**Arabidopsis thaliana Isopentenyl phosphate kinase (IPK) [Q8H1F7]**

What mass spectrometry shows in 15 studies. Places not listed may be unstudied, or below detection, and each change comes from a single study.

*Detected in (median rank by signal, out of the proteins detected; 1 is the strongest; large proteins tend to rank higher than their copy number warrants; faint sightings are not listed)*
- embryo: #680 of 1900 (1 study)
- cell suspension culture: #2600 of 4800 (1 study)
- root: #3200 of 7100 (4 studies, 2100 to 4600)
- seedling: #3400 of 5400 (5 studies, 2600 to 4300)
- seed: #4200 of 7800 (1 study)

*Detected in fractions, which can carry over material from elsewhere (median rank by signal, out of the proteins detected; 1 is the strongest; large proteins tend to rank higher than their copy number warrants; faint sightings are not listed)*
- chloroplasts: #710 of 3700 (1 study)

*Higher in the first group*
- Cvi-0 vs Col-0, imbibed seeds, monosomal fraction — seeds of Arabidopsis thaliana accession Cvi-0 vs seeds of Arabidopsis thaliana accession Col-0 — 3.4-fold (n=3)
- nitrogen starvation vs control with nitrogen — Arabidopsis thaliana Col-0 plants — 2.1-fold (n=4)
- nitrogen starvation vs control with nitrogen, in atg5 knockout — Arabidopsis thaliana plants — 2-fold (n=4)
- nitrogen starvation vs control with nitrogen, in atg7 knockout — Arabidopsis thaliana plants — 2.3-fold (n=4)
- nitrogen starvation vs control with nitrogen, in atg8 nine-gene mutant — Arabidopsis thaliana plants — 2.2-fold (n=4)

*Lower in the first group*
- proUBQ10::sfGFP-MfnG (OMY-producing) vs wild type — shoots of 14-day-old Arabidopsis thaliana seedlings grown on MS Gelzan plates — 1.9-fold (n=3)

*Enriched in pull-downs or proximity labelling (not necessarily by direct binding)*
- 5PCP-InsP5 bead pull-down vs control beads — shoots of 3-week-old Arabidopsis thaliana seedlings — quantified only in InsP7 analog beads (n=2)